PDHA1 Pyruvate dehydrogenase E1 component subunit alpha, somatic form, mitochondrial in Macaca fascicularis

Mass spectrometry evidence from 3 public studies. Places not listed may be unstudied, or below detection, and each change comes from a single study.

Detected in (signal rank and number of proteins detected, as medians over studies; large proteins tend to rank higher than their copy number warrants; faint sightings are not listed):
* cerebral cortex  rank 160 of 5300 (1 study)
* spinal cord  rank 360 of 5200 (1 study)
* sperm  rank 330 of 1500 (1 study)

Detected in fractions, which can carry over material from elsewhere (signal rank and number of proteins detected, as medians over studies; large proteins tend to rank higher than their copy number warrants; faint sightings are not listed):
* cerebral cortex, synaptosomes  rank 1400 of 7900 (1 study)